**Xenopus laevis LOC108697634 Uncharacterized protein LOC108697634 isoform X4 [A0A1L8FG45]**

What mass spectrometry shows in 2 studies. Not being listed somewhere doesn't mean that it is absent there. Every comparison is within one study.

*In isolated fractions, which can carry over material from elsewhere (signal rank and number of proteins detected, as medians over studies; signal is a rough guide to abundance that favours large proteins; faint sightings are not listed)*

- egg extract, chromatin [rank 340 of 1200 (1 study)]

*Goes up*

- UV-C (2000 J/m2) treated vs untreated sperm chromatin, both in mock-depleted extract — chromatin-bound proteins from sperm chromatin incubated in Xenopus laevis egg extract — 1.6× (n=4)

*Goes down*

- Polk depletion vs mock depletion, on UV-C treated sperm chromatin — chromatin-bound proteins from sperm chromatin incubated in Xenopus laevis egg extract — 19× (n=4)

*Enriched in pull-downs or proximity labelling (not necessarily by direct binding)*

- DNA beads vs control — DNA-bead pull-downs from Xenopus laevis egg extract — quantified only in DNA (n=4)